# Alpha-1,2-mannosyltransferase Alg9 (Alg9), Drosophila melanogaster

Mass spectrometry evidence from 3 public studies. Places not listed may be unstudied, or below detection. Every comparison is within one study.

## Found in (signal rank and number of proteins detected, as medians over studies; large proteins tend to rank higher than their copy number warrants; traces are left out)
- S2R+ cells; no. 2100 of 4200 (1 study)
- prepupa; no. 4800 of 6900 (1 study)

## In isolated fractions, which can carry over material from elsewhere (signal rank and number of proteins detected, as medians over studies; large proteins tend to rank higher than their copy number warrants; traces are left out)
- Kc167 cells, nucleus; no. 620 of 3600 (1 study)

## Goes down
- Fl(2)d knockdown vs lacZ control knockdown [Drosophila S2R+ cells]: 1.5-fold (n=4)